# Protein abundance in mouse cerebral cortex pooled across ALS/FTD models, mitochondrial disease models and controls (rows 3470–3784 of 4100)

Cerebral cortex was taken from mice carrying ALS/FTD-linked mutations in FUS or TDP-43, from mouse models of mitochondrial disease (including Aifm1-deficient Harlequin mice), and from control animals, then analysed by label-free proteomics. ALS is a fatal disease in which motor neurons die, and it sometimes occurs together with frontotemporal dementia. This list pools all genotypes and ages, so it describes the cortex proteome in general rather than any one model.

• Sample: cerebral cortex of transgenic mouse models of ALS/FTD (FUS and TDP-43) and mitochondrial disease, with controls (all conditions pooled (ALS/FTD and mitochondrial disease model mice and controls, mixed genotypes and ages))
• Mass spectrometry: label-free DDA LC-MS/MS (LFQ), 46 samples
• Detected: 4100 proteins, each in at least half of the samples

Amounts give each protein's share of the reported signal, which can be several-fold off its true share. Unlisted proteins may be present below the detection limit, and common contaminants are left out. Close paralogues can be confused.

Probable cysteine--tRNA ligase, mitochondrial (Cars2): 4.4 ppm; Cdc42 effector protein 1 (Cdc42ep1): 4.4 ppm; Protein zer-1 homolog (Zer1): 4.4 ppm; Phagosome assembly factor 1 (Phaf1): 4.4 ppm; Protocadherin 10 (Pcdh10): 4.4 ppm; LIM and senescent cell antigen-like-containing domain protein 1 (Lims1): 4.4 ppm; Probable ATP-dependent RNA helicase DDX46 (Ddx46): 4.4 ppm; Ubiquitin-conjugating enzyme E2 H (Ube2h): 4.4 ppm; RAB7A-interacting MON1-CCZ1 complex subunit 1 (Rimoc1): 4.4 ppm; Cyclin-dependent kinase 14 (Cdk14): 4.4 ppm; Haloacid dehalogenase-like hydrolase domain-containing 5 (Hdhd5): 4.4 ppm; Membrane-associated phosphatidylinositol transfer protein 3 (Pitpnm3): 4.4 ppm; Calcium-independent phospholipase A2-gamma (Pnpla8): 4.4 ppm; Serine/threonine-protein kinase Nek7 (Nek7): 4.4 ppm; Protein ERGIC-53 (Lman1): 4.4 ppm; Methionine aminopeptidase 1 (Metap1): 4.3 ppm; RING finger protein 11 (Rnf11): 4.3 ppm; Splicing factor 3B subunit 6 (Sf3b6): 4.3 ppm.
VPS35 endosomal protein-sorting factor-like (Vps35l): 4.3 ppm; Calcium load-activated calcium channel (Tmco1): 4.3 ppm; Synaptosomal-associated protein 23 (Snap23): 4.3 ppm; Calmin (Clmn): 4.3 ppm; Signal peptide peptidase (Hm13): 4.3 ppm; BAI1-associated protein 3 (Baiap3): 4.3 ppm; EGF-like repeat and discoidin I-like domain-containing protein 3 (Edil3): 4.3 ppm; Girdin (Ccdc88a): 4.3 ppm; Tubulin gamma-1 chain (Tubg1/Tubg2): 4.3 ppm; Signal transducer and activator of transcription 1 (Stat1): 4.3 ppm; Leucine-rich repeat-containing protein 4C (Lrrc4c): 4.3 ppm; WAS/WASL-interacting protein family member 3 (Wipf3): 4.3 ppm; Spartin (Spart): 4.3 ppm; Transmembrane protein 245 (Tmem245): 4.3 ppm; COMM domain-containing protein 7 (Commd7): 4.3 ppm; Immunoglobulin-binding protein 1 (Igbp1): 4.3 ppm; Regulator of microtubule dynamics protein 1 (Rmdn1): 4.3 ppm; Chromobox protein homolog 1 (Cbx1): 4.3 ppm.
Phosphoinositide phospholipase C (Plch2): 4.2 ppm; Small ubiquitin-related modifier 1 (Sumo1): 4.2 ppm; Glycogen [starch] synthase, muscle (Gys1): 4.2 ppm; Thymosin beta 15b like (Tmsb15l): 4.2 ppm; NAD(P)H dehydrogenase [quinone] 1 (Nqo1): 4.2 ppm; Diacylglycerol kinase theta (Dgkq): 4.2 ppm; Gamma-aminobutyric acid receptor subunit alpha-2 (Gabra2): 4.2 ppm; UAP56-interacting factor (Fyttd1): 4.2 ppm; NADPH-dependent 3-demethoxyubiquinone 3-hydroxylase, mitochondrial (Coq7): 4.2 ppm; Protein kish-A (Tmem167a): 4.2 ppm; LIM domain kinase 1 (Limk1): 4.2 ppm; Arsenite methyltransferase (As3mt): 4.2 ppm; Netrin-G1 (Ntng1): 4.2 ppm; PNMA family member 8B (Pnma8b): 4.2 ppm; Nucleolar and coiled-body phosphoprotein 1 (Nolc1): 4.2 ppm; Protein sel-1 homolog 1 (Sel1l): 4.2 ppm; High mobility group protein B3 (Hmgb3): 4.2 ppm; Type 2 phosphatidylinositol 4,5-bisphosphate 4-phosphatase (Pip4p2): 4.2 ppm.
Homer protein homolog 2 (Homer2): 4.2 ppm; Sodium/hydrogen exchanger 7 (Slc9a7): 4.2 ppm; COP9 signalosome complex subunit 7b (Cops7b): 4.1 ppm; Neudesin (Nenf): 4.1 ppm; Iron-sulfur cluster co-chaperone protein HscB (Hscb): 4.1 ppm; ADP-ribosylation factor-like protein 15 (Arl15): 4.1 ppm; Protein kinase C and casein kinase II substrate protein 3 (Pacsin3): 4.1 ppm; Legumain (Lgmn): 4.1 ppm; Protein phosphatase 1B (Ppm1b): 4.1 ppm; Golgi-associated plant pathogenesis-related protein 1 (Glipr2): 4.1 ppm; Protein transport protein Sec61 subunit alpha isoform 2 (Sec61a2): 4.1 ppm; RNA-binding motif protein, X chromosome (Rbmx): 4.1 ppm; VPS10 domain-containing receptor SorCS2 (Sorcs2): 4.1 ppm; Cyclin-dependent kinase inhibitor 1B (Cdkn1b): 4.1 ppm; Tissue factor (F3): 4.1 ppm; Ganglioside GM2 activator (Gm2a): 4.1 ppm; H(+)/Cl(-) exchange transporter 4 (Clcn4): 4.1 ppm; Sodium-dependent serotonin transporter (Slc6a4): 4.1 ppm.
SPRY domain-containing protein 7 (Spryd7): 4.1 ppm; Ras GTPase-activating-like protein IQGAP1 (Iqgap1): 4.1 ppm; Nicotinate phosphoribosyltransferase (Naprt): 4 ppm; Carboxypeptidase D (Cpd): 4 ppm; Methylthioribose-1-phosphate isomerase (Mri1): 4 ppm; Large ribosomal subunit protein mL39 (Mrpl39): 4 ppm; Sister chromatid cohesion protein PDS5 homolog B (Pds5b): 4 ppm; H(+)/Cl(-) exchange transporter 6 (Clcn6): 4 ppm; Formin-like protein 1 (Fmnl1): 4 ppm; Aminopeptidase N (Anpep): 4 ppm; Small ribosomal subunit protein uS11m (Mrps11): 4 ppm; Uridine-cytidine kinase 1 (Uck1): 4 ppm; Unconventional myosin-Ie (Myo1e): 4 ppm; DNA fragmentation factor subunit alpha (Dffa): 4 ppm; Tumor protein D53 (Tpd52l1): 4 ppm; Myosin-7 (Myh7): 4 ppm; Thioredoxin domain-containing protein 9 (Txndc9): 4 ppm; Outer kinetochore KNL1 complex subunit ZWINT (Zwint): 4 ppm.
Bcl-2-associated transcription factor 1 (Bclaf1): 4 ppm; Janus kinase and microtubule-interacting protein 1 (Jakmip1): 4 ppm; GPI-anchor transamidase component PIGT (Pigt): 4 ppm; SNARE-associated protein Snapin (Snapin): 4 ppm; cAMP-regulated phosphoprotein 21 (Arpp21): 3.9 ppm; E3 ubiquitin-protein ligase Itchy (Itch): 3.9 ppm; Secretogranin-1 (Chgb): 3.9 ppm; Ran-binding protein 9 (Ranbp9): 3.9 ppm; Fibroblast growth factor receptor 1 (Fgfr1/Fgfr3): 3.9 ppm; Nuclear receptor coactivator 5 (Ncoa5): 3.9 ppm; Extended synaptotagmin-2 (Esyt2): 3.9 ppm; Protein YIF1B (Yif1b): 3.9 ppm; Rho GTPase-activating protein 39 (Arhgap39): 3.9 ppm; Protein tweety homolog 3 (Ttyh3): 3.9 ppm; Actin, alpha cardiac muscle 1 (Actc1): 3.9 ppm; AP-3 complex subunit beta-1 (Ap3b1): 3.9 ppm; Trimeric intracellular cation channel type A (Tmem38a): 3.9 ppm; Myocyte-specific enhancer factor 2C (Mef2c): 3.9 ppm.
Cationic amino acid transporter 2 (Slc7a2): 3.9 ppm; Endoribonuclease LACTB2 (Lactb2): 3.9 ppm; Frataxin, mitochondrial (Fxn): 3.9 ppm; Eukaryotic translation initiation factor 5B (Eif5b): 3.9 ppm; Complex I intermediate-associated protein 30, mitochondrial (Ndufaf1): 3.9 ppm; Dedicator of cytokinesis protein 4 (Dock4): 3.9 ppm; RNA-binding Raly-like protein (Ralyl): 3.9 ppm; H-2 class I histocompatibility antigen, D-B alpha chain (H2-D1/H2-L): 3.8 ppm; Vacuole membrane protein 1 (Vmp1): 3.8 ppm; Thioredoxin, mitochondrial (Txn2): 3.8 ppm; COMM domain-containing protein 10 (Commd10): 3.8 ppm; Alpha-ketoglutarate-dependent dioxygenase FTO (Fto): 3.8 ppm; Charged multivesicular body protein 2a (Chmp2a): 3.8 ppm; Alpha-actinin-3 (Actn3): 3.8 ppm; Collagen alpha-1(XIV) chain (Col14a1): 3.8 ppm; Dipeptidyl peptidase 9 (Dpp9): 3.8 ppm; Leucine-rich repeat-containing protein 73 (Lrrc73): 3.8 ppm; Ras-related protein Rab-30 (Rab30): 3.8 ppm.
Translation initiation factor eIF2B subunit alpha (Eif2b1): 3.8 ppm; Synaptotagmin-11 (Syt11): 3.8 ppm; Ras GTPase-activating protein 1 (Rasa1): 3.8 ppm; Protein MTSS 2 (Mtss2): 3.8 ppm; Protein deacetylase HDAC6 (Hdac6): 3.8 ppm; Large ribosomal subunit protein uL13m (Mrpl13): 3.8 ppm; Leucine zipper putative tumor suppressor 3 (Lzts3): 3.7 ppm; Y-box-binding protein 1 (Ybx1): 3.7 ppm; Protein tyrosine phosphatase type IVA 1 (Ptp4a1): 3.7 ppm; NAD-dependent protein deacetylase sirtuin-3 (Sirt3): 3.7 ppm; Phosphatidylserine decarboxylase proenzyme, mitochondrial (Pisd): 3.7 ppm; Calmodulin-regulated spectrin-associated protein 1 (Camsap1): 3.7 ppm; Rho GTPase-activating protein 23 (Arhgap23): 3.7 ppm; Serine incorporator 5 (Serinc5): 3.7 ppm; Ragulator complex protein LAMTOR3 (Lamtor3): 3.7 ppm; Replication protein A 32 kDa subunit (Rpa2): 3.7 ppm; Phosphatidylinositol 4-kinase type 2-alpha (Pi4k2a): 3.7 ppm; Acireductone dioxygenase (Adi1): 3.7 ppm.
BUB3-interacting and GLEBS motif-containing protein ZNF207 (Znf207): 3.7 ppm; Coiled-coil domain-containing protein 93 (Ccdc93): 3.7 ppm; Tetraspanin-9 (Tspan9): 3.7 ppm; Riboflavin kinase (Rfk): 3.7 ppm; Progestin and adipoQ receptor family member 4 (Paqr4): 3.7 ppm; Dedicator of cytokinesis protein 7 (Dock7): 3.6 ppm; NLR family member X1 (Nlrx1): 3.6 ppm; E3 ubiquitin-protein ligase CBL (Cbl): 3.6 ppm; Regulator of MON1-CCZ1 complex (Rmc1): 3.6 ppm; Leucine-rich repeat transmembrane neuronal protein 3 (Lrrtm3): 3.6 ppm; Charged multivesicular body protein 1B1 (Chmp1b1): 3.6 ppm; Probable leucine--tRNA ligase, mitochondrial (Lars2): 3.6 ppm; Structural maintenance of chromosomes protein 4 (Smc4): 3.6 ppm; ATP-dependent RNA helicase DDX3Y (Ddx3y): 3.6 ppm; Ubiquitin-conjugating enzyme E2 J1 (Ube2j1): 3.6 ppm; Alpha-methylacyl-CoA racemase (Amacr): 3.6 ppm; Amyloid beta precursor protein binding family B member 1 (Apbb1): 3.6 ppm; Sulfite oxidase, mitochondrial (Suox): 3.6 ppm.
ATP-dependent RNA helicase DDX42 (Ddx42): 3.6 ppm; Melanoma-associated antigen D1 (Maged1): 3.6 ppm; Mitoguardin 2 (Miga2): 3.6 ppm; Adenylate cyclase type 1 (Adcy1): 3.6 ppm; Mesoderm-specific transcript protein (Mest): 3.6 ppm; WD repeat and FYVE domain-containing protein 1 (Wdfy1): 3.6 ppm; GPI-anchor transamidase component PIGS (Pigs): 3.6 ppm; Arf-GAP domain and FG repeat-containing protein 2 (Agfg2): 3.6 ppm; NHL repeat-containing protein 2 (Nhlrc2): 3.5 ppm; CD44 antigen (Cd44): 3.5 ppm; Solute carrier family 12 member 9 (Slc12a9): 3.5 ppm; Nuclear pore glycoprotein p62 (Nup62): 3.5 ppm; cGMP-dependent protein kinase 1 (Prkg1): 3.5 ppm; Heme-binding protein 2 (Hebp2): 3.5 ppm; Beta-2-microglobulin (B2m): 3.5 ppm; Small ribosomal subunit protein bS21m (Mrps21): 3.5 ppm; Gamma-aminobutyric acid receptor subunit beta-1 (Gabrb1): 3.5 ppm; TLC domain-containing protein 4 (Tlcd4): 3.5 ppm.
Pinin (Pnn): 3.5 ppm; Splicing factor 45 (Rbm17): 3.5 ppm; Dual E2 ubiquitin-conjugating enzyme/E3 ubiquitin-protein ligase BIRC6 (Birc6): 3.5 ppm; Alkyldihydroxyacetonephosphate synthase, peroxisomal (Agps): 3.5 ppm; Ubiquitin-conjugating enzyme E2 G1 (Ube2g1): 3.5 ppm; Calcium-transporting ATPase type 2C member 1 (Atp2c1): 3.5 ppm; G protein-activated inward rectifier potassium channel 1 (Kcnj3): 3.5 ppm; 3-ketodihydrosphingosine reductase (Kdsr): 3.5 ppm; Triokinase/FMN cyclase (Tkfc): 3.5 ppm; IQ calmodulin-binding motif-containing protein 1 (Iqcb1): 3.5 ppm; Coxsackievirus and adenovirus receptor homolog (Cxadr): 3.5 ppm; Reticulophagy regulator 2 (Retreg2): 3.4 ppm; WD repeat-containing protein 20 (Wdr20): 3.4 ppm; Craniofacial development protein 1 (Cfdp1): 3.4 ppm; G protein-activated inward rectifier potassium channel 2 (Kcnj6): 3.4 ppm; Rab GTPase-activating protein 1-like (Rabgap1l): 3.4 ppm; Guanine nucleotide exchange protein SMCR8 (Smcr8): 3.4 ppm; Large ribosomal subunit protein uL22m (Mrpl22): 3.4 ppm.
FAST kinase domain-containing protein 4 (Tbrg4): 3.4 ppm; Pleiotropic regulator 1 (Plrg1): 3.4 ppm; Protein YIPF5 (Yipf5): 3.4 ppm; Laminin subunit alpha-4 (Lama4): 3.4 ppm; Pre-mRNA-processing factor 40 homolog A (Prpf40a): 3.4 ppm; Protein LZIC (Lzic): 3.4 ppm; Small ribosomal subunit protein uS5m (Mrps5): 3.4 ppm; PDZ domain-containing protein 8 (Pdzd8): 3.4 ppm; COMM domain-containing protein 9 (Commd9): 3.4 ppm; Phosphatidate cytidylyltransferase 1 (Cds1): 3.4 ppm; Oxysterol-binding protein-related protein 2 (Osbpl2): 3.4 ppm; Vacuolar protein sorting-associated protein 37C (Vps37c): 3.4 ppm; YTH domain-containing family protein 2 (Ythdf2): 3.4 ppm; Stathmin-3 (Stmn3): 3.3 ppm; Inositol 1,4,5-trisphosphate-gated calcium channel ITPR3 (Itpr3): 3.3 ppm; Splicing regulator ARVCF (Arvcf): 3.3 ppm; Golgi-resident adenosine 3',5'-bisphosphate 3'-phosphatase (Bpnt2): 3.3 ppm; Lysosomal acid glucosylceramidase (Gba1): 3.3 ppm.
Tether containing UBX domain for GLUT4 (Aspscr1): 3.3 ppm; Proteasome assembly chaperone 1 (Psmg1): 3.3 ppm; Pre-mRNA-splicing factor RBM22 (Rbm22): 3.3 ppm; VIP36-like protein (Lman2l): 3.3 ppm; Spermatogenesis-defective protein 39 homolog (Vipas39): 3.3 ppm; SH2/SH3 adapter protein Nck1 (Nck1): 3.3 ppm; Breast cancer type 2 susceptibility protein homolog (Brca2): 3.3 ppm; TBC1 domain family member 9B (Tbc1d9b): 3.3 ppm; Peroxisomal membrane protein 11B (Pex11b): 3.3 ppm; Activity-regulated cytoskeleton-associated protein (Arc): 3.3 ppm; Alpha-tocopherol transfer protein-like (Ttpal): 3.3 ppm; Syndecan-4 (Sdc4): 3.3 ppm; Small ribosomal subunit protein uS7m (Mrps7): 3.3 ppm; 1-phosphatidylinositol 4,5-bisphosphate phosphodiesterase beta-3 (Plcb3): 3.3 ppm; N-acyl-aromatic-L-amino acid amidohydrolase (carboxylate-forming) (Acy3): 3.3 ppm; Huntingtin-associated protein 1 (Hap1): 3.3 ppm; Ubiquitin-like protein 5 (Ubl5): 3.2 ppm; U8 snoRNA-decapping enzyme (Nudt16): 3.2 ppm.
Trafficking protein particle complex subunit 13 (Trappc13): 3.2 ppm; Kinesin heavy chain isoform 5A (Kif5a): 3.2 ppm; Histone deacetylase complex subunit SAP18 (Sap18): 3.2 ppm; CD151 antigen (Cd151): 3.2 ppm; N-chimaerin (Chn1): 3.2 ppm; MOB kinase activator 1A (Mob1a/Mob1b): 3.2 ppm; SEC23-interacting protein (Sec23ip): 3.2 ppm; Leucine rich repeat (in FLII) interacting protein 1 (Lrrfip1): 3.2 ppm; Vam6/Vps39-like protein (Vps39): 3.2 ppm; Partner of Y14 and mago (Pym1): 3.2 ppm; Signal peptidase complex subunit 3 (Spcs3): 3.2 ppm; Luc7-like protein 3 (Luc7l3): 3.2 ppm; Tuberin (Tsc2): 3.2 ppm; U4/U6 small nuclear ribonucleoprotein Prp31 (Prpf31): 3.2 ppm; EH domain-containing protein 2 (Ehd2): 3.2 ppm; Potassium voltage-gated channel subfamily A member 4 (Kcna4): 3.2 ppm; Potassium voltage-gated channel subfamily B member 1 (Kcnb1): 3.1 ppm; Regulator of G-protein signaling 17 (Rgs17): 3.1 ppm.
Phospholipase DDHD1 (Ddhd1): 3.1 ppm; CKLF-like MARVEL transmembrane domain-containing protein 4 (Cmtm4): 3.1 ppm; Jouberin (Ahi1): 3.1 ppm; Serine/threonine-protein kinase LMTK3 (Lmtk3): 3.1 ppm; Adenylate cyclase type 2 (Adcy2): 3.1 ppm; Protein TMED8 (Tmed8): 3.1 ppm; Choline/ethanolaminephosphotransferase 1 (Cept1): 3.1 ppm; N-acetylgalactosamine kinase (Galk2): 3.1 ppm; Tetratricopeptide repeat protein 9B (Ttc9b): 3.1 ppm; Cartilage acidic protein 1 (Crtac1): 3.1 ppm; Cystine/glutamate transporter (Slc7a11): 3.1 ppm; Ubiquilin-4 (Ubqln4): 3.1 ppm; MAM domain-containing glycosylphosphatidylinositol anchor protein 2 (Mdga2): 3.1 ppm; Ankyrin repeat domain 34A (Ankrd34a): 3.1 ppm; Aspartate--tRNA ligase, mitochondrial (Dars2): 3.1 ppm; Ephrin-B1 (Efnb1): 3.1 ppm; Splicing factor 3B subunit 5 (Sf3b5): 3 ppm; NAD(P)H oxidoreductase RTN4IP1, mitochondrial (Rtn4ip1): 3 ppm.
Phosphomannomutase 2 (Pmm2): 3 ppm; DnaJ homolog subfamily B member 5 (Dnajb5): 3 ppm; Broad substrate specificity ATP-binding cassette transporter ABCG2 (Abcg2): 3 ppm; Calcineurin B homologous protein 3 (Tesc): 3 ppm; Regulator of G-protein signaling 12 (Rgs12): 3 ppm; Splicing factor 3B subunit 4 (Sf3b4): 3 ppm; Transmembrane emp24 domain-containing protein 5 (Tmed5): 3 ppm; Mitochondrial import inner membrane translocase subunit Tim17-B (Timm17b): 3 ppm; Glutamate receptor ionotropic, kainate 2 (Grik2): 3 ppm; Small ribosomal subunit protein mS33 (Mrps33): 3 ppm; Serine incorporator 3 (Serinc3): 3 ppm; Small ribosomal subunit protein bS1m (Mrps28): 3 ppm; Mitochondrial inner membrane protein OXA1L (Oxa1l): 3 ppm; Protein phosphatase 1 regulatory subunit 14A (Ppp1r14a): 3 ppm; Dolichol-phosphate mannosyltransferase subunit 3 (Dpm3): 3 ppm; Signal peptidase complex catalytic subunit SEC11A (Sec11a): 3 ppm; NADH dehydrogenase [ubiquinone] 1 alpha subcomplex assembly factor 4 (Ndufaf4): 3 ppm; GTPase-activating Rap/Ran-GAP domain-like protein 3 (Garnl3): 3 ppm.
ATP-dependent zinc metalloprotease YME1L1 (Yme1l1): 3 ppm; Choline-phosphate cytidylyltransferase B (Pcyt1b): 2.9 ppm; Cathepsin Z (Ctsz): 2.9 ppm; Cell division cycle protein 16 homolog (Cdc16): 2.9 ppm; Nuclear pore complex protein Nup155 (Nup155): 2.9 ppm; Selenoprotein F (Selenof): 2.9 ppm; Sodium channel protein type 8 subunit alpha (Scn8a): 2.9 ppm; Protein EFR3 homolog A (Efr3a): 2.9 ppm; Elongation factor-like GTPase 1 (Efl1): 2.9 ppm; Large ribosomal subunit protein mL46 (Mrpl46): 2.9 ppm; Metastasis-associated protein MTA2 (Mta2): 2.9 ppm; N-acetylglucosamine-6-phosphate deacetylase (Amdhd2): 2.9 ppm; Lysophosphatidic acid phosphatase type 6 (Acp6): 2.9 ppm; Methylthioribulose-1-phosphate dehydratase (Apip): 2.9 ppm; N-acetylglucosamine-6-sulfatase (Gns): 2.9 ppm; Mitochondrial import inner membrane translocase subunit TIM16 (Pam16): 2.9 ppm; Leucine-rich repeat transmembrane neuronal protein 4 (Lrrtm4): 2.9 ppm; Golgi-associated PDZ and coiled-coil motif-containing protein (Gopc): 2.9 ppm.
Small integral membrane protein 20 (Smim20): 2.9 ppm; SWI/SNF-related matrix-associated actin-dependent regulator of chromatin subfamily E member 1 (Smarce1): 2.9 ppm; Peptidyl-prolyl cis-trans isomerase FKBP5 (Fkbp5): 2.8 ppm; Lysosomal phospholipase A and acyltransferase (Pla2g15): 2.8 ppm; Large ribosomal subunit protein mL45 (Mrpl45): 2.8 ppm; Gasdermin-E (Gsdme): 2.8 ppm; Protein phosphatase 1 regulatory subunit 14C (Ppp1r14c): 2.8 ppm; Allograft inflammatory factor 1-like (Aif1l): 2.8 ppm; Sodium-dependent phosphate transporter 2 (Slc20a2): 2.8 ppm.